Title: Guanylate kinase 2 (GK-2) in Arabidopsis thaliana

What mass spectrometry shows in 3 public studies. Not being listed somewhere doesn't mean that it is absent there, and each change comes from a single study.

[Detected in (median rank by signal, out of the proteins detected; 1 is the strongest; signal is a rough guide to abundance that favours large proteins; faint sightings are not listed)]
• seedling [#3100 of 6000 (2 studies, 2600 to 3500)]

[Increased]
• phosphate vs phosphate-starved — Arabidopsis thaliana suspension cell cultures — 2.4x (n=4)
• phosphite vs phosphate-starved — Arabidopsis thaliana suspension cell cultures — 2x (n=4)